== 55 kDa erythrocyte membrane protein (MPP1) in Canis lupus ==

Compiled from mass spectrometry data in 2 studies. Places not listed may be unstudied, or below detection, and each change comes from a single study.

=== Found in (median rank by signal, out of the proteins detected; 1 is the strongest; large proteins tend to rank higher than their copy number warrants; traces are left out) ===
endothelial colony-forming cells | no. 4900 of 7200 (1 study)

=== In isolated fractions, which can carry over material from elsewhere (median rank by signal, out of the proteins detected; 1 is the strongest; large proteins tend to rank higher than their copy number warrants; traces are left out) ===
jejunum, mucus | no. 370 of 3500 (1 study)
duodenum, mucus | no. 400 of 3300 (1 study)
ileum, mucus | no. 670 of 3100 (1 study)
distal colon, mucus | no. 730 of 3600 (1 study)
proximal colon, mucus | no. 800 of 3200 (1 study)